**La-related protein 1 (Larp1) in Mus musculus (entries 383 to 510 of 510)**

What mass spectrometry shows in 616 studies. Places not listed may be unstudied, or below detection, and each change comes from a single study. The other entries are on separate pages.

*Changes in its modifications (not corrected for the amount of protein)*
- S1032 phosphorylation (Q6ZQ58): ULK1/ULK2 double knockout mouse embryonic fibroblasts; HBSS starvation (1 h) vs fed DMEM, in ULK1-re-expressing cells: 1.9-fold lower (n=5)
- S1032 phosphorylation (Q6ZQ58): Erk1-knockout, Erk2-null mouse embryonic stem cells expressing analogue-sensitive Erk2 Q103A and inducible cRAF-ErT2; 4OHT induction of cRAF-ErT2 (2 h) vs non-induced, both with DMSO: 1.9-fold higher (n=3)
- S1032 phosphorylation (Q6ZQ58): mouse mammary tumour cells with a conditional p38a (Mapk14) allele, SILAC-labelled cultures, phosphopeptide-enriched; p38a deletion (4-hydroxytamoxifen) vs ethanol vehicle: 1.8-fold lower (n=7)
- S1062 phosphorylation (Q6ZQ58): ULK1/ULK2 double knockout mouse embryonic fibroblasts; human ULK1 re-expression vs vector control, both starved in HBSS: 12-fold higher (n=5)
- S138 phosphorylation (Q6ZQ58): liver of mice; long-acting glucagon analogue vs vehicle, chow diet: 3.3-fold higher (n=4)
- S188 phosphorylation (Q6ZQ58): mouse Ba/F3 pro-B cells expressing JAK2; EPO vs untreated, wild-type JAK2: 1.9-fold lower (n=4)
- S198 phosphorylation (Q6ZQ58): mouse Ba/F3 pro-B cells expressing JAK2; JAK2 V617F vs wild-type JAK2, both untreated: 3.7-fold lower (n=4)
- S198 phosphorylation (Q6ZQ58): mouse Ba/F3 pro-B cells expressing JAK2; ruxolitinib and EPO vs EPO alone, wild-type JAK2: 3.8-fold lower (n=4)
- S201 phosphorylation (Q6ZQ58): mouse Ba/F3 pro-B cells expressing JAK2; JAK2 V617F vs wild-type JAK2, both untreated: 3.3-fold lower (n=4)
- S299 phosphorylation (Q6ZQ58): mouse Ba/F3 pro-B cells expressing JAK2; JAK2 V617F vs wild-type JAK2, both untreated: quantified only in WT untreated (n=4)
- S494 phosphorylation (Q6ZQ58): mouse embryonic stem cells (E14TG2a) differentiated towards epiblast-like cells; 24 h of epiblast-like cell induction vs untreated: 3.1-fold higher (n=4)
- S494 phosphorylation (Q6ZQ58): mouse embryonic stem cells (E14TG2a) differentiated towards epiblast-like cells; 72 h of epiblast-like cell induction vs untreated: 4.5-fold higher (n=4)
- S494 phosphorylation (Q6ZQ58): liver of adult male fasted mice with inducible hepatocyte-specific Lkb1 deletion or Cre-negative Lkb1 flox littermate controls; hepatocyte Lkb1 knockout vs wild type, fasted: 7.4-fold lower (n=4)
- S498 phosphorylation (Q6ZQ58): mouse 3T3-L1 adipocytes differentiated in culture; LY2090314 (100 nM, 20 min) vs DMSO: 2.3-fold lower (n=4)
- S498 phosphorylation (Q6ZQ58): mouse embryonic stem cells (E14TG2a) differentiated towards epiblast-like cells; 24 h of epiblast-like cell induction vs untreated: 3.4-fold higher (n=4)
- S498 phosphorylation (Q6ZQ58): mouse embryonic stem cells (E14TG2a) differentiated towards epiblast-like cells; 72 h of epiblast-like cell induction vs untreated: 4.3-fold higher (n=4)
- S498 phosphorylation (Q6ZQ58): liver of adult male fasted mice with inducible hepatocyte-specific Lkb1 deletion or Cre-negative Lkb1 flox littermate controls; hepatocyte Lkb1 knockout vs wild type, fasted: 8.5-fold lower (n=4)
- S525 phosphorylation (Q6ZQ58): quiescent primary lung fibroblasts from mice, grown to confluence in culture; 32 °C vs 37 °C, both in 350 mOsm/l medium: 1.3-fold lower (n=2)
- S557 phosphorylation (Q6ZQ58): ULK1/ULK2 double knockout mouse embryonic fibroblasts; HBSS starvation (1 h) vs fed DMEM, in ULK1-re-expressing cells: 2.5-fold higher (n=5)
- S557 phosphorylation (Q6ZQ58): liver of mice; long-acting glucagon analogue vs vehicle, chow diet: 2.8-fold higher (n=4)
- S573 phosphorylation (Q6ZQ58): ULK1/ULK2 double knockout mouse embryonic fibroblasts; HBSS starvation (1 h) vs fed DMEM, in ULK1-re-expressing cells: 1.7-fold lower (n=5)
- S604 phosphorylation (Q6ZQ58): mouse NIH3T3 cell clones stably expressing human Erk1; day 3 vs day 1 after plating, Erk1 R84H: 3-fold higher (n=3)
- S68 phosphorylation (Q6ZQ58): mouse Ba/F3 pro-B cells expressing JAK2; ruxolitinib and EPO vs EPO alone, wild-type JAK2: 2.2-fold higher (n=4)
- S743 phosphorylation (Q6ZQ58): 3T3-L1 adipocytes differentiated in culture from fibroblasts; BCNU and auranofin (2 h) vs untreated, both without insulin: 3.5-fold higher (n=4)
- S743 phosphorylation (Q6ZQ58): 3T3-L1 adipocytes differentiated in culture from fibroblasts; insulin stimulation vs no insulin, both untreated: 12-fold higher (n=4)
- S743 phosphorylation (Q6ZQ58): mouse 3T3-L1 adipocytes differentiated in culture; insulin (100 nM, 10 min) vs no insulin, in control cells: 4-fold higher (n=6)
- S743 phosphorylation (Q6ZQ58): mouse 3T3-L1 adipocytes differentiated in culture; insulin (100 nM, 10 min) vs no insulin, in TNF-treated cells: 6.3-fold higher (n=4)
- S743 phosphorylation (Q6ZQ58): mouse 3T3-L1 adipocytes differentiated in culture; insulin (100 nM, 10 min) vs no insulin, in MPQ-treated cells: 4.3-fold higher (n=4)
- S743 phosphorylation (Q6ZQ58): mouse 3T3-L1 adipocytes differentiated in culture; antimycin A vs untreated, both insulin-stimulated: 2.1-fold lower (n=4)
- S743 phosphorylation (Q6ZQ58): mouse Ba/F3 pro-B cells expressing JAK2; JAK2 V617F vs wild-type JAK2, both untreated: 7.7-fold higher (n=4)
- S743 phosphorylation (Q6ZQ58): mouse Ba/F3 pro-B cells expressing JAK2; EPO vs untreated, wild-type JAK2: 3.3-fold higher (n=4)
- S743 phosphorylation (Q6ZQ58): mouse Ba/F3 pro-B cells expressing JAK2; ruxolitinib and EPO vs EPO alone, wild-type JAK2: 1.8-fold lower (n=4)
- S743 phosphorylation (Q6ZQ58): mouse Ba/F3 cells expressing FLT3-ITD with the insertion in the tyrosine kinase domain; quizartinib (24 h) vs untreated: 4.6-fold lower (n=4)
- S743 phosphorylation (Q6ZQ58): ULK1/ULK2 double knockout mouse embryonic fibroblasts; HBSS starvation (1 h) vs fed DMEM, in ULK1-re-expressing cells: 6-fold lower (n=5)
- S743 phosphorylation (Q6ZQ58): mouse embryonic stem cells (E14TG2a) differentiated towards epiblast-like cells; 6 h of epiblast-like cell induction vs untreated: 3.9-fold higher (n=4)
- S743 phosphorylation (Q6ZQ58): mouse embryonic stem cells (E14TG2a) differentiated towards epiblast-like cells; 24 h of epiblast-like cell induction vs untreated: 3.8-fold higher (n=4)
- S743 phosphorylation (Q6ZQ58): mouse embryonic stem cells (E14TG2a) differentiated towards epiblast-like cells; 72 h of epiblast-like cell induction vs untreated: 5.2-fold higher (n=4)
- S743 phosphorylation (Q6ZQ58): mouse embryonic stem cells grown in SILAC medium; etoposide (0.5 µM, 4 h) vs untreated: 2-fold lower (n=2)
- S743 phosphorylation (Q6ZQ58): liver of mice; long-acting glucagon analogue vs vehicle, chow diet: 2.5-fold higher (n=4)
- S743 phosphorylation (Q6ZQ58): mouse mammary tumour cells with a conditional p38a (Mapk14) allele, SILAC-labelled cultures, phosphopeptide-enriched; p38a deletion (4-hydroxytamoxifen) vs ethanol vehicle: 1.8-fold lower (n=7)
- S743 phosphorylation (Q6ZQ58): mouse NIH3T3 cell clones stably expressing human Erk1; day 3 vs day 1 after plating, Erk1 R84H: 2.3-fold lower (n=3)
- S743 phosphorylation (Q6ZQ58): mouse NIH3T3 cell clones stably expressing human Erk1; BVD-523 vs no inhibitor, Erk1 R84S, day 3: 1.9-fold lower (n=3)
- S751 phosphorylation (Q6ZQ58): mouse 3T3-L1 adipocytes differentiated in culture; antimycin A vs untreated, both insulin-stimulated: 2.1-fold lower (n=4)
- S751 phosphorylation (Q6ZQ58): mouse 3T3-L1 adipocytes differentiated in culture; antimycin A vs untreated, both unstimulated: 1.6-fold lower (n=4)
- S751 phosphorylation (Q6ZQ58): mouse Ba/F3 pro-B cells expressing JAK2; JAK2 V617F vs wild-type JAK2, both untreated: 3.1-fold higher (n=4)
- S751 phosphorylation (Q6ZQ58): mouse Ba/F3 cells expressing FLT3-ITD with the insertion in the juxtamembrane domain; quizartinib (24 h) vs untreated: 2.8-fold lower (n=4)
- S751 phosphorylation (Q6ZQ58): mouse embryonic stem cells (E14TG2a) differentiated towards epiblast-like cells; 6 h of epiblast-like cell induction vs untreated: 3.5-fold higher (n=4)
- S751 phosphorylation (Q6ZQ58): mouse embryonic stem cells (E14TG2a) differentiated towards epiblast-like cells; 24 h of epiblast-like cell induction vs untreated: 3-fold higher (n=4)
- S751 phosphorylation (Q6ZQ58): mouse embryonic stem cells (E14TG2a) differentiated towards epiblast-like cells; 72 h of epiblast-like cell induction vs untreated: 2.9-fold higher (n=4)
- S751 phosphorylation (UID107175): mouse IB10 embryonic stem cells; 1 Gy X-rays vs unirradiated, 4 h after irradiation: 1.8-fold lower (n=6)
- S751 phosphorylation (Q6ZQ58): mouse mammary tumour cells with a conditional p38a (Mapk14) allele, SILAC-labelled cultures, phosphopeptide-enriched; p38a deletion (4-hydroxytamoxifen) vs ethanol vehicle: 1.5-fold lower (n=7)
- S751 phosphorylation (Q6ZQ58): mouse NIH3T3 cell clones stably expressing human Erk1; BVD-523 vs no inhibitor, Erk1 R84S, day 3: 2-fold lower (n=3)
- S751 phosphorylation (Q6ZQ58): mouse NMuMG mammary epithelial cells stably expressing the indicated construct; Fgfr2 lacking exon 18 overexpression vs GFP: 1.8-fold higher (n=4)
- S751 phosphorylation (Q6ZQ58): mouse NMuMG mammary epithelial cells stably expressing the indicated construct; Fgfr2 lacking exon 18 vs full-length Fgfr2: 1.8-fold higher (n=4)
- S824 phosphorylation (Q6ZQ58): mouse Ba/F3 pro-B cells expressing JAK2; JAK2 V617F vs wild-type JAK2, both untreated: 3.7-fold lower (n=4)
- S824 phosphorylation (Q6ZQ58): mouse Ba/F3 pro-B cells expressing JAK2; EPO vs untreated, wild-type JAK2: 1.7-fold higher (n=4)
- S824 phosphorylation (Q6ZQ58): mouse Ba/F3 cells expressing FLT3-ITD with the insertion in the juxtamembrane domain; quizartinib (24 h) vs untreated: 2.1-fold lower (n=4)
- S824 phosphorylation (Q6ZQ58): mouse embryonic stem cells grown in SILAC medium; etoposide (0.5 µM, 4 h) vs untreated: 2-fold higher (n=2)
- S824 phosphorylation (Q6ZQ58): Erk1-knockout, Erk2-null mouse embryonic stem cells expressing analogue-sensitive Erk2 Q103A and inducible cRAF-ErT2; 4OHT induction of cRAF-ErT2 (2 h) vs non-induced, both with DMSO: 1.3-fold higher (n=3)
- S827 phosphorylation (Q6ZQ58): mouse Ba/F3 cells expressing FLT3-ITD with the insertion in the juxtamembrane domain; quizartinib (24 h) vs untreated: 2.9-fold lower (n=4)
- S838 phosphorylation (Q6ZQ58): mouse embryonic stem cells (E14TG2a) differentiated towards epiblast-like cells; 72 h of epiblast-like cell induction vs untreated: 3.1-fold higher (n=4)
- S845 phosphorylation (Q6ZQ58): mouse embryonic stem cells (E14TG2a) differentiated towards epiblast-like cells; 72 h of epiblast-like cell induction vs untreated: 4.9-fold higher (n=4)
- S845 phosphorylation (UID107185): mouse IB10 embryonic stem cells; 1 Gy X-rays vs unirradiated, 5 min after irradiation: 1.9-fold higher (n=6)
- T1047 phosphorylation (Q6ZQ58): mouse 3T3-L1 adipocytes differentiated in culture; insulin (100 nM, 10 min) vs no insulin, in MPQ-treated cells: quantified only in MPQ insulin (n=4)
- T1048 phosphorylation (Q6ZQ58): mouse 3T3-L1 adipocytes differentiated in culture; insulin (100 nM, 10 min) vs no insulin, in control cells: 7-fold higher (n=6)
- T1048 phosphorylation (Q6ZQ58): mouse Ba/F3 pro-B cells expressing JAK2; EPO vs untreated, wild-type JAK2: 2-fold higher (n=4)
- T1048 phosphorylation (Q6ZQ58): mouse Ba/F3 pro-B cells expressing JAK2; ruxolitinib and EPO vs EPO alone, wild-type JAK2: 5.1-fold lower (n=4)
- T1048 phosphorylation (Q6ZQ58): mouse Ba/F3 pro-B cells expressing JAK2 V617F; Ybx1 shRNA knockdown vs non-targeting shRNA: 2.5-fold lower (n=4)
- T1048 phosphorylation (Q6ZQ58): Erk1-knockout, Erk2-null mouse embryonic stem cells expressing analogue-sensitive Erk2 Q103A and inducible cRAF-ErT2; 4OHT induction of cRAF-ErT2 (2 h) vs non-induced, both with DMSO: 2.7-fold higher (n=3)
- T1048 phosphorylation (Q6ZQ58): Erk1-knockout, Erk2-null mouse embryonic stem cells expressing analogue-sensitive Erk2 Q103A and inducible cRAF-ErT2; 1-NM-PP1 vs DMSO pretreatment, both with 4OHT induction: 2.5-fold lower (n=3)
- T1048 phosphorylation (Q6ZQ58): quiescent primary lung fibroblasts from mice, grown to confluence in culture; 32 °C vs 37 °C, both in 350 mOsm/l medium: 1.8-fold lower (n=2)
- T1048 phosphorylation (Q6ZQ58): mouse mammary tumour cells with a conditional p38a (Mapk14) allele, SILAC-labelled cultures, phosphopeptide-enriched; p38a deletion (4-hydroxytamoxifen) vs ethanol vehicle: 1.6-fold higher (n=7)
- T1050 phosphorylation (Q6ZQ58): Erk1-knockout, Erk2-null mouse embryonic stem cells expressing analogue-sensitive Erk2 Q103A and inducible cRAF-ErT2; 4OHT induction of cRAF-ErT2 (2 h) vs non-induced, both with DMSO: 5.8-fold higher (n=3)
- T503 phosphorylation (Q6ZQ58): mouse Ba/F3 pro-B cells expressing JAK2; JAK2 V617F vs wild-type JAK2, both untreated: 1.7-fold lower (n=4)
- T503 phosphorylation (Q6ZQ58): cultured hippocampal neurons from mouse embryos (DIV21); high KCl (56 mM, 5 min) vs low KCl (5.6 mM, 5 min): 1.8-fold lower (n=4)
- T503 phosphorylation (Q6ZQ58): quiescent primary lung fibroblasts from mice, grown to confluence in culture; 450 mOsm/l medium vs 350 mOsm/l control, both at 37 °C: 1.5-fold lower (n=2)
- T560 phosphorylation (Q6ZQ58): muscle bundles of mice; compound 258 (30 min) vs vehicle (30 min): 6.8-fold higher (n=5)
- T626 phosphorylation (Q6ZQ58): ULK1/ULK2 double knockout mouse embryonic fibroblasts; HBSS starvation (1 h) vs fed DMEM, in ULK1-re-expressing cells: 2.3-fold higher (n=5)
- T626 phosphorylation (Q6ZQ58): liver of mice; long-acting glucagon analogue vs vehicle, chow diet: 2-fold lower (n=4)
- T626 phosphorylation (Q6ZQ58): quiescent primary lung fibroblasts from mice, grown to confluence in culture; 450 mOsm/l medium vs 350 mOsm/l control, both at 37 °C: 1.3-fold lower (n=2)
- T626 phosphorylation (Q6ZQ58): mouse NIH3T3 cell clones stably expressing human Erk1; day 3 vs day 1 after plating, wild-type Erk1: 1.9-fold higher (n=3)
- T626 phosphorylation (Q6ZQ58): mouse NIH3T3 cell clones stably expressing human Erk1; day 3 vs day 1 after plating, Erk1 R84H: 2.2-fold higher (n=3)
- T701 phosphorylation (Q6ZQ58): ULK1/ULK2 double knockout mouse embryonic fibroblasts; HBSS starvation (1 h) vs fed DMEM, in ULK1-re-expressing cells: 2.1-fold lower (n=5)
- T747 phosphorylation (Q6ZQ58): mouse NIH3T3 cell clones stably expressing human Erk1; day 3 vs day 1 after plating, Erk1 R84H: 2.6-fold higher (n=3)
- T759 phosphorylation (Q6ZQ58): mouse 3T3-L1 adipocytes differentiated in culture; insulin (100 nM, 10 min) vs no insulin, in control cells: 1.9-fold higher (n=6)
- T759 phosphorylation (Q6ZQ58): mouse 3T3-L1 adipocytes differentiated in culture; insulin (100 nM, 10 min) vs no insulin, in dexamethasone-treated cells: 2.1-fold higher (n=4)
- T759 phosphorylation (Q6ZQ58): mouse 3T3-L1 adipocytes differentiated in culture; insulin (100 nM, 10 min) vs no insulin, in MPQ-treated cells: 2.4-fold higher (n=4)
- T759 phosphorylation (Q6ZQ58): mouse 3T3-L1 adipocytes differentiated in culture; dexamethasone vs untreated, both insulin-stimulated: 2-fold higher (n=4); this study has 3 more such comparisons
- T759 phosphorylation (Q6ZQ58): mouse Ba/F3 pro-B cells expressing JAK2; ruxolitinib and EPO vs EPO alone, wild-type JAK2: 3.4-fold lower (n=4)
- T759 phosphorylation (Q6ZQ58): cultured hippocampal neurons from mouse embryos (DIV21); high KCl (56 mM, 5 min) vs low KCl (5.6 mM, 5 min): 1.5-fold lower (n=4)
- T759 phosphorylation (Q6ZQ58): quiescent primary lung fibroblasts from mice, grown to confluence in culture; 32 °C vs 37 °C, both in 350 mOsm/l medium: 1.4-fold lower (n=2)
- T759 phosphorylation (Q6ZQ58): mouse NMuMG mammary epithelial cells stably expressing the indicated construct; Fgfr2 lacking exon 18 overexpression vs GFP: 2.1-fold higher (n=4)
- T762 phosphorylation (Q6ZQ58): 3T3-L1 adipocytes differentiated in culture from fibroblasts; insulin stimulation vs no insulin, both untreated: 6.7-fold higher (n=4)
- T762 phosphorylation (Q6ZQ58): mouse 3T3-L1 adipocytes differentiated in culture; insulin (100 nM, 10 min) vs no insulin, in control cells: 2.5-fold higher (n=6)
- T762 phosphorylation (Q6ZQ58): mouse 3T3-L1 adipocytes differentiated in culture; insulin (100 nM, 10 min) vs no insulin, in chronic insulin-treated cells: 2.7-fold higher (n=4)
- T762 phosphorylation (Q6ZQ58): mouse 3T3-L1 adipocytes differentiated in culture; insulin (100 nM, 10 min) vs no insulin, in dexamethasone-treated cells: 2.7-fold higher (n=4)
- T762 phosphorylation (Q6ZQ58): mouse 3T3-L1 adipocytes differentiated in culture; insulin (100 nM, 10 min) vs no insulin, in TNF-treated cells: 2.2-fold higher (n=4)
- T762 phosphorylation (Q6ZQ58): mouse 3T3-L1 adipocytes differentiated in culture; antimycin A vs untreated, both insulin-stimulated: 3.4-fold lower (n=4)
- T762 phosphorylation (Q6ZQ58): mouse Ba/F3 pro-B cells expressing JAK2; EPO vs untreated, wild-type JAK2: 4.5-fold higher (n=4)
- T762 phosphorylation (Q6ZQ58): mouse Ba/F3 pro-B cells expressing JAK2; ruxolitinib and EPO vs EPO alone, wild-type JAK2: 6.5-fold lower (n=4)
- T762 phosphorylation (Q6ZQ58): cultured hippocampal neurons from mouse embryos (DIV21); high KCl (56 mM, 5 min) vs low KCl (5.6 mM, 5 min): 1.5-fold lower (n=4)
- T762 phosphorylation (Q6ZQ58): quiescent primary lung fibroblasts from mice, grown to confluence in culture; 450 mOsm/l medium vs 350 mOsm/l control, both at 37 °C: 1.3-fold lower (n=2)
- T762 and/or T765 phosphorylation (Q6ZQ58): mouse Ba/F3 pro-B cells expressing JAK2 V617F; MEK inhibitor vs DMSO: quantified only in DMSO (n=4)
- T765 phosphorylation (Q6ZQ58): 3T3-L1 adipocytes differentiated in culture from fibroblasts; insulin stimulation vs no insulin, both untreated: 4.6-fold higher (n=4)
- T765 phosphorylation (Q6ZQ58): mouse 3T3-L1 adipocytes differentiated in culture; insulin (100 nM, 10 min) vs no insulin, in control cells: 2.3-fold higher (n=6)
- T765 phosphorylation (Q6ZQ58): mouse 3T3-L1 adipocytes differentiated in culture; insulin (100 nM, 10 min) vs no insulin, in TNF-treated cells: 2.7-fold higher (n=4)
- T765 phosphorylation (Q6ZQ58): mouse 3T3-L1 adipocytes differentiated in culture; insulin (100 nM, 10 min) vs no insulin, in MPQ-treated cells: 2.8-fold higher (n=4)
- T765 phosphorylation (Q6ZQ58): mouse 3T3-L1 adipocytes differentiated in culture; insulin (100 nM, 10 min) vs no insulin, in antimycin A-treated cells: 2.8-fold higher (n=4); this study has 4 more such comparisons
- T765 phosphorylation (Q6ZQ58): mouse Ba/F3 pro-B cells expressing JAK2; EPO vs untreated, wild-type JAK2: 4.3-fold higher (n=4)
- T765 phosphorylation (Q6ZQ58): mouse Ba/F3 pro-B cells expressing JAK2; ruxolitinib and EPO vs EPO alone, wild-type JAK2: 6.5-fold lower (n=4)
- T765 phosphorylation (Q6ZQ58): ULK1/ULK2 double knockout mouse embryonic fibroblasts; HBSS starvation (1 h) vs fed DMEM, in ULK1-re-expressing cells: 2.2-fold lower (n=5)
- T765 phosphorylation (Q6ZQ58): cultured hippocampal neurons from mouse embryos (DIV21); high KCl (56 mM, 5 min) vs low KCl (5.6 mM, 5 min): 1.5-fold lower (n=4)
- T765 phosphorylation (Q6ZQ58): quiescent primary lung fibroblasts from mice, grown to confluence in culture; 32 °C vs 37 °C, both in 350 mOsm/l medium: 1.4-fold lower (n=2)
- T765 phosphorylation (Q6ZQ58): mouse NIH3T3 cell clones stably expressing human Erk1; BVD-523 vs no inhibitor, Erk1 R84S, day 3: 7.7-fold lower (n=3)
- T765 phosphorylation (Q6ZQ58): mouse NMuMG mammary epithelial cells stably expressing the indicated construct; Fgfr2 lacking exon 18 overexpression vs GFP: 2.3-fold higher (n=4)
- T782 phosphorylation (Q6PKG0): Erk1-knockout, Erk2-null mouse embryonic stem cells expressing analogue-sensitive Erk2 Q103A and inducible cRAF-ErT2; 4OHT induction of cRAF-ErT2 (2 h) vs non-induced, both with DMSO: 1.9-fold higher (n=3)
- T782 phosphorylation (Q6PKG0): Erk1-knockout, Erk2-null mouse embryonic stem cells expressing analogue-sensitive Erk2 Q103A and inducible cRAF-ErT2; 1-NM-PP1 vs DMSO pretreatment, both with 4OHT induction: 2.2-fold lower (n=3)
- T785 phosphorylation (Q6PKG0): Erk1-knockout, Erk2-null mouse embryonic stem cells expressing analogue-sensitive Erk2 Q103A and inducible cRAF-ErT2; 4OHT induction of cRAF-ErT2 (2 h) vs non-induced, both with DMSO: 1.8-fold higher (n=3)
- T785 phosphorylation (Q6PKG0): Erk1-knockout, Erk2-null mouse embryonic stem cells expressing analogue-sensitive Erk2 Q103A and inducible cRAF-ErT2; 1-NM-PP1 vs DMSO pretreatment, both with 4OHT induction: 2-fold lower (n=3)
- T788 phosphorylation (Q6PKG0): Erk1-knockout, Erk2-null mouse embryonic stem cells expressing analogue-sensitive Erk2 Q103A and inducible cRAF-ErT2; 4OHT induction of cRAF-ErT2 (2 h) vs non-induced, both with DMSO: 1.8-fold higher (n=3)
- T788 phosphorylation (Q6PKG0): Erk1-knockout, Erk2-null mouse embryonic stem cells expressing analogue-sensitive Erk2 Q103A and inducible cRAF-ErT2; 1-NM-PP1 vs DMSO pretreatment, both with 4OHT induction: 2-fold lower (n=3)
- T833 phosphorylation (Q6ZQ58): mouse 3T3-L1 adipocytes differentiated in culture; chronic insulin vs untreated, both insulin-stimulated: 2.6-fold higher (n=4)
- T833 phosphorylation (Q6ZQ58): mouse 3T3-L1 adipocytes differentiated in culture; dexamethasone vs untreated, both insulin-stimulated: 2-fold higher (n=4)
- T833 phosphorylation (Q6ZQ58): mouse 3T3-L1 adipocytes differentiated in culture; TNF vs untreated, both insulin-stimulated: 2.2-fold higher (n=4)
- T842 phosphorylation (Q6ZQ58): mouse Ba/F3 pro-B cells expressing JAK2; JAK2 V617F vs wild-type JAK2, both untreated: 3.3-fold higher (n=4)
- T842 phosphorylation (Q6ZQ58): mouse Ba/F3 pro-B cells expressing JAK2 V617F; MEK inhibitor vs DMSO: 2.4-fold higher (n=4)
- T842 phosphorylation (Q6ZQ58): mouse Ba/F3 pro-B cells expressing JAK2 V617F; Ybx1 shRNA knockdown vs non-targeting shRNA: 3.6-fold higher (n=4)
- Y754 phosphorylation (Q6ZQ58): mouse 3T3-L1 adipocytes differentiated in culture; insulin (100 nM, 10 min) vs no insulin, in control cells: 9.1-fold higher (n=6)